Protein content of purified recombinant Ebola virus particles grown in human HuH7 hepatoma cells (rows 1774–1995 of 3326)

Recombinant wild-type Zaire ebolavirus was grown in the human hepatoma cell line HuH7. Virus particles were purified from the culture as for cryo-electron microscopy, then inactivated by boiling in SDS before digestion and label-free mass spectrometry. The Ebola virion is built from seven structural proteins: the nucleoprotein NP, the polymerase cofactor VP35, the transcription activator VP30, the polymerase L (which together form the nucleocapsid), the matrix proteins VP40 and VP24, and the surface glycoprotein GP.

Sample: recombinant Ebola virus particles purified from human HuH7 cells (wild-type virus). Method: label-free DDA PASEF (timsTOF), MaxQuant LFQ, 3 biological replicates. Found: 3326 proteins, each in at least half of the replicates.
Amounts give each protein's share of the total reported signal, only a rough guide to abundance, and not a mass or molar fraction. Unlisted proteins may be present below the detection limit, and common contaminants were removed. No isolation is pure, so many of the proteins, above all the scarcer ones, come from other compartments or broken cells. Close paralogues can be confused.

| rank | gene | protein | share (ppm) | detected in | known location |
| --- | --- | --- | --- | --- | --- |
| 1774 | MMUT | Methylmalonyl-CoA mutase, mitochondrial | 45 | 3/3 | mitochondrion and cytoplasm |
| 1775 | GOLGA4 | Golgin subfamily A member 4 | 45 | 3/3 | cytoplasm and Golgi |
| 1776 | KIF13B | Kinesin-like protein KIF13B | 45 | 3/3 | cytoplasm and cytoskeleton |
| 1777 | SGTA | Small glutamine-rich tetratricopeptide repeat-containing protein alpha | 45 | 3/3 | cytoplasm and nucleus |
| 1778 | IQGAP3 | Ras GTPase-activating-like protein IQGAP3 | 45 | 3/3 |  |
| 1779 | GPS1 | COP9 signalosome complex subunit 1 | 45 | 3/3 | cytoplasm and nucleus |
| 1780 | MAP3K7 | Mitogen-activated protein kinase kinase kinase 7 | 45 | 3/3 | cytoplasm and cell membrane |
| 1781 | TES | Testin | 45 | 3/3 | cytoplasm and cell junction |
| 1782 | SEC24A | Protein transport protein Sec24A | 45 | 3/3 | cytoplasmic vesicle and copii-coated vesicle membrane |
| 1783 | NUP155 | Nuclear pore complex protein Nup155 | 45 | 3/3 | nucleus and nuclear pore complex |
| 1784 | DLG1 | Disks large homolog 1 | 45 | 3/3 | cell membrane and basolateral cell membrane |
| 1785 | SUGT1 | Protein SGT1 homolog | 45 | 3/3 | cytoplasm and nucleus |
| 1786 | PIN4 | Peptidyl-prolyl cis-trans isomerase NIMA-interacting 4 | 45 | 2/3 | nucleus and nucleolus |
| 1787 | FAM162A | Protein FAM162A | 45 | 2/3 | mitochondrion |
| 1788 | NIP7 | 60S ribosome subunit biogenesis protein NIP7 homolog | 45 | 3/3 | nucleus and nucleolus |
| 1789 | NOC2L | Nucleolar complex protein 2 homolog | 45 | 3/3 | nucleus and nucleoplasm |
| 1790 | EMC3 | ER membrane protein complex subunit 3 | 44 | 3/3 | endoplasmic reticulum |
| 1791 | CPOX | Oxygen-dependent coproporphyrinogen-III oxidase, mitochondrial | 44 | 3/3 | mitochondrion |
| 1792 | NDUFS1 | NADH-ubiquinone oxidoreductase 75 kDa subunit, mitochondrial | 44 | 3/3 | mitochondrion |
| 1793 | MSH2 | DNA mismatch repair protein Msh2 | 44 | 3/3 | nucleus and chromosome |
| 1794 | DAG1 | Dystroglycan 1 | 44 | 3/3 | secreted and extracellular space |
| 1795 | SKIC3 | Superkiller complex protein 3 | 44 | 3/3 | cytoplasm and nucleus |
| 1796 | OSBPL8 | Oxysterol-binding protein-related protein 8 | 44 | 3/3 | endoplasmic reticulum and nucleus |
| 1797 | LSM14B | Protein LSM14 homolog B | 44 | 3/3 | cytoplasm and cytoplasmic ribonucleoprotein granule |
| 1798 | CNOT3 | CCR4-NOT transcription complex subunit 3 | 44 | 3/3 | cytoplasm and nucleus |
| 1799 | SUCLG1 | Succinate--CoA ligase [ADP/GDP-forming] subunit alpha, mitochondrial | 44 | 3/3 | mitochondrion |
| 1800 | EPS8L3 | Epidermal growth factor receptor kinase substrate 8-like protein 3 | 44 | 3/3 | cytoplasm |
| 1801 | ARFGAP2 | ADP-ribosylation factor GTPase-activating protein 2 | 44 | 3/3 | cytoplasm and Golgi |
| 1802 | PIP5K1A | Phosphatidylinositol 4-phosphate 5-kinase type-1 alpha | 44 | 3/3 | cell membrane and cytoplasm |
| 1803 | FARP1 | FERM, ARHGEF and pleckstrin domain-containing protein 1 | 44 | 3/3 | cell membrane and synapse |
| 1804 | PGAP6 | Post-GPI attachment to proteins factor 6 | 44 | 2/3 | cell membrane and lysosome |
| 1805 | PDS5B | Sister chromatid cohesion protein PDS5 homolog B | 44 | 3/3 | nucleus |
| 1806 | UBE2O | (E3-independent) E2 ubiquitin-conjugating enzyme | 44 | 3/3 | cytoplasm and nucleus |
| 1807 | ATP2B4 | Plasma membrane calcium-transporting ATPase 4 | 44 | 3/3 | cell membrane and cell projection |
| 1808 | NDUFS2 | NADH dehydrogenase [ubiquinone] iron-sulfur protein 2, mitochondrial | 43 | 3/3 | mitochondrion |
| 1809 | ACAT1 | Acetyl-CoA acetyltransferase, mitochondrial | 43 | 3/3 | mitochondrion |
| 1810 | SLC38A1 | Sodium-coupled neutral amino acid symporter 1 | 43 | 3/3 | cell membrane |
| 1811 | NUP88 | Nuclear pore complex protein Nup88 | 43 | 3/3 | nucleus and nuclear pore complex |
| 1812 | PPAN | Suppressor of SWI4 1 homolog | 43 | 3/3 | nucleus and nucleolus |
| 1813 | SMARCB1 | SWI/SNF-related matrix-associated actin-dependent regulator of chromatin subfamily B member 1 | 43 | 3/3 | nucleus |
| 1814 | SETSIP/SET | Protein SETSIP | 43 | 2/3 | cytoplasm and nucleus |
| 1815 | AIFM2 | Ferroptosis suppressor protein 1 | 43 | 2/3 | lipid droplet and cell membrane |
| 1816 | EXOC1 | Exocyst complex component 1 | 43 | 3/3 | midbody and midbody ring |
| 1817 | CDV3 | Protein CDV3 homolog | 43 | 3/3 | cytoplasm |
| 1818 | PEG10 | Retrotransposon-derived protein PEG10 | 43 | 3/3 | extracellular vesicle membrane and cytoplasm |
| 1819 | AP1B1 | AP-1 complex subunit beta-1 | 43 | 3/3 | Golgi and cytoplasmic vesicle |
| 1820 | COLGALT1 | Procollagen galactosyltransferase 1 | 43 | 3/3 | endoplasmic reticulum |
| 1821 | USP39 | Ubiquitin carboxyl-terminal hydrolase 39 | 43 | 3/3 | nucleus |
| 1822 | PEF1 | Peflin | 43 | 2/3 | cytoplasm and endoplasmic reticulum |
| 1823 | THOC1 | THO complex subunit 1 | 43 | 3/3 | nucleus and nucleoplasm |
| 1824 | PTGFRN | Prostaglandin F2 receptor negative regulator | 43 | 3/3 | endoplasmic reticulum and Golgi |
| 1825 | SNRPB2 | U2 small nuclear ribonucleoprotein B'' | 43 | 3/3 | nucleus |
| 1826 | NMD3 | 60S ribosomal export protein NMD3 | 43 | 3/3 | cytoplasm and nucleus |
| 1827 | PCDHGB5/PCDHGB4/PCDHGB1/… | Protocadherin gamma-B5 | 43 | 3/3 | cell membrane |
| 1828 | DARS2 | Aspartate--tRNA ligase, mitochondrial | 43 | 3/3 | mitochondrion |
| 1829 | AP2S1 | AP-2 complex subunit sigma | 43 | 3/3 | cell membrane and membrane |
| 1830 | UQCR10 | Cytochrome b-c1 complex subunit 9 | 43 | 2/3 | mitochondrion |
| 1831 | MDC1 | Mediator of DNA damage checkpoint protein 1 | 43 | 3/3 | nucleus and chromosome |
| 1832 | NEK7 | Serine/threonine-protein kinase Nek7 | 43 | 3/3 | nucleus and cytoplasm |
| 1833 | RRM1 | Ribonucleoside-diphosphate reductase large subunit | 43 | 3/3 | cytoplasm |
| 1834 | LRP6 | Low-density lipoprotein receptor-related protein 6 | 43 | 2/3 | cell membrane and endoplasmic reticulum |
| 1835 | EIF2B1 | Translation initiation factor eIF2B subunit alpha | 43 | 3/3 | cytoplasm and cytosol |
| 1836 | CPSF2 | Cleavage and polyadenylation specificity factor subunit 2 | 42 | 3/3 | nucleus |
| 1837 | PRRC2A | Protein PRRC2A | 42 | 3/3 | cytoplasm and nucleus |
| 1838 | UBTF | Nucleolar transcription factor 1 | 42 | 3/3 | nucleus and nucleolus |
| 1839 | MGRN1 | E3 ubiquitin-protein ligase MGRN1 | 42 | 3/3 | early endosome and cytoplasm |
| 1840 | MRPS31 | Small ribosomal subunit protein mS31 | 42 | 3/3 | mitochondrion |
| 1841 | ARFGEF2 | Brefeldin A-inhibited guanine nucleotide-exchange protein 2 | 42 | 3/3 | cytoplasm and membrane |
| 1842 | NDUFS3 | NADH dehydrogenase [ubiquinone] iron-sulfur protein 3, mitochondrial | 42 | 3/3 | mitochondrion |
| 1843 | GNAQ | Guanine nucleotide-binding protein G(q) subunit alpha | 42 | 3/3 | cell membrane and Golgi |
| 1844 | SHMT1 | Serine hydroxymethyltransferase, cytosolic | 42 | 3/3 | cytoplasm |
| 1845 | RECQL | ATP-dependent DNA helicase Q1 | 42 | 3/3 | nucleus |
| 1846 | DHX8 | ATP-dependent RNA helicase DHX8 | 42 | 3/3 | nucleus |
| 1847 | XPO5 | Exportin-5 | 42 | 3/3 | nucleus and cytoplasm |
| 1848 | MPC2 | Mitochondrial pyruvate carrier 2 | 42 | 3/3 | mitochondrion |
| 1849 | NDC1 | Nucleoporin NDC1 | 42 | 3/3 | nucleus and nuclear pore complex |
| 1850 | SLC12A4 | Solute carrier family 12 member 4 | 42 | 3/3 | cell membrane |
| 1851 | DCAF7 | DDB1- and CUL4-associated factor 7 | 42 | 2/3 | cytoplasm and nucleus |
| 1852 | PGM3 | Phosphoacetylglucosamine mutase | 42 | 3/3 |  |
| 1853 | RBM28 | RNA-binding protein 28 | 42 | 3/3 | nucleus and nucleolus |
| 1854 | PKN2 | Serine/threonine-protein kinase N2 | 42 | 3/3 | cytoplasm and nucleus |
| 1855 | SAFB | Scaffold attachment factor B1 | 42 | 3/3 | nucleus |
| 1856 | VPS37C | Vacuolar protein sorting-associated protein 37C | 42 | 2/3 | late endosome membrane |
| 1857 | HSD17B2 | 17-beta-hydroxysteroid dehydrogenase type 2 | 42 | 3/3 | endoplasmic reticulum |
| 1858 | GLS | Glutaminase kidney isoform, mitochondrial | 42 | 3/3 | mitochondrion and cytoplasm |
| 1859 | C2orf72 | Uncharacterized protein C2orf72 | 42 | 3/3 |  |
| 1860 | OGT | UDP-N-acetylglucosamine--peptide N-acetylglucosaminyltransferase 110 kDa subunit | 42 | 3/3 | nucleus and cytoplasm |
| 1861 | PPP4R1 | Serine/threonine-protein phosphatase 4 regulatory subunit 1 | 42 | 3/3 |  |
| 1862 | ADGRE5 | Adhesion G protein-coupled receptor E5 | 42 | 2/3 | cell membrane and secreted |
| 1863 | AP1M1 | AP-1 complex subunit mu-1 | 42 | 3/3 | Golgi and cytoplasmic vesicle |
| 1864 | GALE | UDP-glucose 4-epimerase | 42 | 3/3 |  |
| 1865 | DHRS7 | Dehydrogenase/reductase SDR family member 7 | 42 | 3/3 | endoplasmic reticulum |
| 1866 | HK2 | Hexokinase-2 | 41 | 3/3 | mitochondrion and cytoplasm |
| 1867 | WDR5 | WD repeat-containing protein 5 | 41 | 3/3 | nucleus |
| 1868 | GET4 | Golgi to ER traffic protein 4 homolog | 41 | 3/3 | cytoplasm and cytosol |
| 1869 | COPS3 | COP9 signalosome complex subunit 3 | 41 | 3/3 | cytoplasm and nucleus |
| 1870 | LRRC8A | Volume-regulated anion channel subunit LRRC8A | 41 | 3/3 | cell membrane and lysosome |
| 1871 | GK/GK3 | Glycerol kinase | 41 | 3/3 | mitochondrion and nucleus |
| 1872 | DYNLT1 | Dynein light chain Tctex-type 1 | 41 | 3/3 | Golgi and cytoplasm |
| 1873 | UBE2L3 | Ubiquitin-conjugating enzyme E2 L3 | 41 | 3/3 | nucleus and cytoplasm |
| 1874 | UCHL3 | Ubiquitin carboxyl-terminal hydrolase isozyme L3 | 41 | 2/3 | cytoplasm |
| 1875 | PPFIA1 | Liprin-alpha-1 | 41 | 3/3 | cytoplasm and cell cortex |
| 1876 | AGAP3 | Arf-GAP with GTPase, ANK repeat and PH domain-containing protein 3 | 41 | 3/3 | cytoplasm |
| 1877 | COG2 | Conserved oligomeric Golgi complex subunit 2 | 41 | 3/3 | Golgi |
| 1878 | UBAP2 | Ubiquitin-associated protein 2 | 41 | 3/3 | nucleus and chromosome |
| 1879 | TSFM | Elongation factor Ts, mitochondrial | 41 | 3/3 | mitochondrion |
| 1880 | SYNPO | Synaptopodin | 41 | 3/3 | cytoplasm and cytoskeleton |
| 1881 | ETF1 | Eukaryotic peptide chain release factor subunit 1 | 41 | 3/3 | cytoplasm |
| 1882 | GULP1 | PTB domain-containing engulfment adapter protein 1 | 41 | 3/3 | cytoplasm |
| 1883 | SRPRA | Signal recognition particle receptor subunit alpha | 41 | 3/3 | endoplasmic reticulum |
| 1884 | RAP2C | Ras-related protein Rap-2c | 41 | 3/3 | cytoplasm and recycling endosome membrane |
| 1885 | CAPN1 | Calpain-1 catalytic subunit | 41 | 3/3 | cytoplasm and cell membrane |
| 1886 | PARD6B | Partitioning defective 6 homolog beta | 41 | 3/3 | cytoplasm and cell membrane |
| 1887 | GFUS | GDP-L-fucose synthase | 40 | 3/3 |  |
| 1888 | PARK7 | Parkinson disease protein 7 | 40 | 2/3 | cell membrane and cytoplasm |
| 1889 | GLRX3 | Glutaredoxin-3 | 40 | 3/3 | cytoplasm and cytosol |
| 1890 | PTGES2 | Prostaglandin E synthase 2 | 40 | 3/3 | Golgi and cytoplasm |
| 1891 | SPAG9 | C-Jun-amino-terminal kinase-interacting protein 4 | 40 | 3/3 | cytoplasm and perinuclear region |
| 1892 | MVB12B | Multivesicular body subunit 12B | 40 | 3/3 | endosome and late endosome membrane |
| 1893 | RIC8A | Chaperone Ric-8A | 40 | 3/3 | cytoplasm and cell cortex |
| 1894 | MRPS9 | Small ribosomal subunit protein uS9m | 40 | 3/3 | mitochondrion |
| 1895 | SAFB2 | Scaffold attachment factor B2 | 40 | 2/3 | cytoplasm and nucleus |
| 1896 | SCRIB | Protein scribble homolog | 40 | 3/3 | cell membrane and cell junction |
| 1897 | SEPTIN10 | Septin-10 | 40 | 3/3 | cytoplasm and cytoskeleton |
| 1898 | POP1 | Ribonucleases P/MRP protein subunit POP1 | 40 | 3/3 | nucleus and nucleolus |
| 1899 | THUMPD3 | tRNA (guanine(6)-N(2))-methyltransferase THUMP3 | 40 | 3/3 | cytoplasm |
| 1900 | FANCI | Fanconi anemia group I protein | 40 | 3/3 | nucleus and cytoplasm |
| 1901 | ALG5 | Dolichyl-phosphate beta-glucosyltransferase | 40 | 3/3 | endoplasmic reticulum |
| 1902 | MBD3 | Methyl-CpG-binding domain protein 3 | 40 | 3/3 | nucleus and chromosome |
| 1903 | RAB3GAP1 | Rab3 GTPase-activating protein catalytic subunit | 40 | 3/3 | cytoplasm and endoplasmic reticulum |
| 1904 | KIAA0319L | Dyslexia-associated protein KIAA0319-like protein | 40 | 3/3 | cytoplasmic granule membrane and Golgi |
| 1905 | NUDT16L1 | Tudor-interacting repair regulator protein | 40 | 3/3 | nucleus |
| 1906 | DHX29 | ATP-dependent RNA helicase DHX29 | 40 | 3/3 | cytoplasm |
| 1907 | TBCA | Tubulin-specific chaperone A | 40 | 3/3 | cytoplasm and cytoskeleton |
| 1908 | ARHGAP35 | Rho GTPase-activating protein 35 | 40 | 3/3 | cytoplasm and cytoskeleton |
| 1909 | PDCD10 | Programmed cell death protein 10 | 40 | 3/3 | cytoplasm and Golgi |
| 1910 | TMA16 | Translation machinery-associated protein 16 | 39 | 3/3 | nucleus |
| 1911 | NAT10 | RNA cytidine acetyltransferase | 39 | 3/3 | nucleus and nucleolus |
| 1912 | SMARCA4 | SWI/SNF-related matrix-associated actin-dependent regulator of chromatin subfamily A member 4 | 39 | 3/3 | nucleus |
| 1913 | MARK2 | Serine/threonine-protein kinase MARK2 | 39 | 3/3 | cell membrane and cytoplasm |
| 1914 | PPP1R8 | Nuclear inhibitor of protein phosphatase 1 | 39 | 3/3 | nucleus and cytoplasm |
| 1915 | SLC22A9 | Organic anion transporter 7 | 39 | 3/3 | basolateral cell membrane |
| 1916 | AQR | RNA helicase aquarius | 39 | 3/3 | nucleus and nucleoplasm |
| 1917 | UBE2I | SUMO-conjugating enzyme UBC9 | 39 | 3/3 | nucleus and cytoplasm |
| 1918 | TPP2 | Tripeptidyl-peptidase 2 | 39 | 3/3 | cytoplasm and nucleus |
| 1919 | PFAS | Phosphoribosylformylglycinamidine synthase | 39 | 3/3 | cytoplasm |
| 1920 | SLC5A6 | Sodium-dependent multivitamin transporter | 39 | 3/3 | cell membrane and apical cell membrane |
| 1921 | MITD1 | MIT domain-containing protein 1 | 39 | 3/3 | late endosome membrane and midbody |
| 1922 | LDLR | Low-density lipoprotein receptor | 39 | 3/3 | cell membrane and membrane |
| 1923 | PMPCB | Mitochondrial-processing peptidase subunit beta | 39 | 3/3 | mitochondrion |
| 1924 | RAB3A | Ras-related protein Rab-3A | 39 | 2/3 | cytoplasm and cytosol |
| 1925 | ADAM9 | Disintegrin and metalloproteinase domain-containing protein 9 | 39 | 2/3 | cell membrane and secreted |
| 1926 | ASGR2 | Asialoglycoprotein receptor 2 | 39 | 3/3 | membrane |
| 1927 | ZNF207 | BUB3-interacting and GLEBS motif-containing protein ZNF207 | 39 | 3/3 | nucleus and chromosome |
| 1928 | EXOC4 | Exocyst complex component 4 | 39 | 3/3 | midbody and midbody ring |
| 1929 | PPP6R2 | Serine/threonine-protein phosphatase 6 regulatory subunit 2 | 39 | 3/3 | cytoplasm |
| 1930 | TBL2 | Transducin beta-like protein 2 | 39 | 3/3 |  |
| 1931 | UQCRFS1/UQCRFS1P1 | Cytochrome b-c1 complex subunit Rieske, mitochondrial | 39 | 3/3 | mitochondrion |
| 1932 | STAU2 | Double-stranded RNA-binding protein Staufen homolog 2 | 39 | 3/3 | cytoplasm and nucleus |
| 1933 | RNH1 | Ribonuclease inhibitor | 39 | 3/3 | cytoplasm and nucleus |
| 1934 | TBCB | Tubulin-folding cofactor B | 39 | 3/3 | cytoplasm and cytoskeleton |
| 1935 | COA3 | Cytochrome c oxidase assembly factor 3 homolog, mitochondrial | 39 | 2/3 | mitochondrion |
| 1936 | ATP6V1D | V-type proton ATPase subunit D | 39 | 2/3 | membrane and cytoplasmic vesicle |
| 1937 | RNF40 | E3 ubiquitin-protein ligase BRE1B | 39 | 3/3 | nucleus |
| 1938 | THBS4 | Thrombospondin-4 | 39 | 3/3 | endoplasmic reticulum and sarcoplasmic reticulum |
| 1939 | RAB4A | Ras-related protein Rab-4A | 39 | 3/3 | membrane and cytoplasm |
| 1940 | ALKBH5 | RNA demethylase ALKBH5 | 39 | 3/3 | nucleus |
| 1941 | FNDC3B | Fibronectin type III domain-containing protein 3B | 39 | 3/3 | membrane |
| 1942 | WDR6 | tRNA (34-2'-O)-methyltransferase regulator WDR6 | 38 | 3/3 | cytoplasm |
| 1943 | PPT1 | Palmitoyl-protein thioesterase 1 | 38 | 2/3 | lysosome and secreted |
| 1944 | C8orf33 | UPF0488 protein C8orf33 | 38 | 2/3 |  |
| 1945 | HDHD5 | Haloacid dehalogenase-like hydrolase domain-containing 5 | 38 | 3/3 |  |
| 1946 | TMEM115 | Transmembrane protein 115 | 38 | 2/3 | Golgi |
| 1947 | DCXR | L-xylulose reductase | 38 | 3/3 | membrane |
| 1948 | MMAB | Corrinoid adenosyltransferase MMAB | 38 | 3/3 | mitochondrion |
| 1949 | SPR | Sepiapterin reductase | 38 | 3/3 | cytoplasm |
| 1950 | PDAP1 | 28 kDa heat- and acid-stable phosphoprotein | 38 | 2/3 |  |
| 1951 | CAT | Catalase | 38 | 3/3 | peroxisome |
| 1952 | PMM2 | Phosphomannomutase 2 | 38 | 3/3 | cytoplasm |
| 1953 | LANCL1 | Glutathione S-transferase LANCL1 | 38 | 3/3 | cytoplasm and cell membrane |
| 1954 | METTL13 | eEF1A lysine and N-terminal methyltransferase | 38 | 3/3 | cytoplasm and nucleus |
| 1955 | SNRPG/SNRPGP15 | Small nuclear ribonucleoprotein G | 38 | 2/3 | cytoplasm and cytosol |
| 1956 | PSMG1 | Proteasome assembly chaperone 1 | 38 | 3/3 | cytoplasm and endoplasmic reticulum |
| 1957 | PGAM5 | Serine/threonine-protein phosphatase PGAM5, mitochondrial | 38 | 3/3 | mitochondrion |
| 1958 | GNPNAT1 | Glucosamine 6-phosphate N-acetyltransferase | 38 | 3/3 | Golgi and endosome membrane |
| 1959 | CHMP1A | Charged multivesicular body protein 1a | 38 | 3/3 | cytoplasm and endosome membrane |
| 1960 | CSRP2 | Cysteine and glycine-rich protein 2 | 38 | 3/3 | nucleus |
| 1961 | IMP3 | U3 small nucleolar ribonucleoprotein protein IMP3 | 38 | 3/3 | nucleus and nucleolus |
| 1962 | MTHFD1L | Monofunctional C1-tetrahydrofolate synthase, mitochondrial | 38 | 3/3 | mitochondrion |
| 1963 | FERMT2 | Fermitin family homolog 2 | 38 | 3/3 | cytoplasm and cell cortex |
| 1964 | RIOK2 | Serine/threonine-protein kinase RIO2 | 38 | 3/3 | cytoplasm |
| 1965 | SEC23B | Protein transport protein Sec23B | 38 | 3/3 | cytoplasmic vesicle and copii-coated vesicle membrane |
| 1966 | SLC12A7 | Solute carrier family 12 member 7 | 38 | 3/3 | cell membrane |
| 1967 | CHP1 | Calcineurin B homologous protein 1 | 37 | 2/3 | nucleus and cytoplasm |
| 1968 | MET | Hepatocyte growth factor receptor | 37 | 3/3 | membrane and secreted |
| 1969 | KLC1 | Kinesin light chain 1 | 37 | 3/3 | cell projection and growth cone |
| 1970 | HMGA2 | High mobility group protein HMGI-C | 37 | 2/3 | nucleus |
| 1971 | ATP2C1 | Calcium-transporting ATPase type 2C member 1 | 37 | 3/3 | Golgi |
| 1972 | CPVL | Probable serine carboxypeptidase CPVL | 37 | 3/3 |  |
| 1973 | CSTB | Cystatin-B | 37 | 3/3 | cytoplasm and nucleus |
| 1974 | PIGS | GPI-anchor transamidase component PIGS | 37 | 3/3 | endoplasmic reticulum |
| 1975 | HNRNPAB | Heterogeneous nuclear ribonucleoprotein A/B | 37 | 3/3 | nucleus and cytoplasm |
| 1976 | WDR11 | WD repeat-containing protein 11 | 37 | 3/3 | cytoplasm and cytoskeleton |
| 1977 | SDHB | Succinate dehydrogenase [ubiquinone] iron-sulfur subunit, mitochondrial | 37 | 2/3 | mitochondrion |
| 1978 | SKP1 | S-phase kinase-associated protein 1 | 37 | 2/3 |  |
| 1979 | MMS19 | MMS19 nucleotide excision repair protein homolog | 37 | 3/3 | nucleus and cytoplasm |
| 1980 | ACSS3 | Acyl-CoA synthetase short-chain family member 3, mitochondrial | 37 | 3/3 | mitochondrion |
| 1981 | NCBP2 | Nuclear cap-binding protein subunit 2 | 37 | 3/3 | nucleus and cytoplasm |
| 1982 | DNAJB9 | DnaJ homolog subfamily B member 9 | 37 | 3/3 | endoplasmic reticulum |
| 1983 | RBM12 | RNA-binding protein 12 | 37 | 3/3 | nucleus |
| 1984 | DDI2 | Protein DDI1 homolog 2 | 37 | 3/3 | cytoplasm and cytosol |
| 1985 | PTRH2 | Peptidyl-tRNA hydrolase 2, mitochondrial | 37 | 3/3 | mitochondrion |
| 1986 | HSPBP1 | Hsp70-binding protein 1 | 37 | 3/3 |  |
| 1987 | ENAH | Protein enabled homolog | 37 | 3/3 | cytoplasm and cytoskeleton |
| 1988 | HERC1 | Probable E3 ubiquitin-protein ligase HERC1 | 37 | 3/3 | membrane and cytoplasm |
| 1989 | USP19 | Ubiquitin carboxyl-terminal hydrolase 19 | 37 | 3/3 | endoplasmic reticulum |
| 1990 | RRP1 | Ribosomal RNA processing protein 1 homolog A | 37 | 2/3 | nucleus and nucleolus |
| 1991 | SOAT1 | Sterol O-acyltransferase 1 | 37 | 3/3 | endoplasmic reticulum |
| 1992 | CLIC4 | Chloride intracellular channel protein 4 | 36 | 3/3 | cytoplasm and cytoskeleton |
| 1993 | DIMT1 | Dimethyladenosine transferase | 36 | 3/3 | nucleus and nucleoplasm |
| 1994 | RRM2 | Ribonucleoside-diphosphate reductase subunit M2 | 36 | 3/3 | cytoplasm and nucleus |
| 1995 | PIR | Pirin | 36 | 3/3 | nucleus and cytoplasm |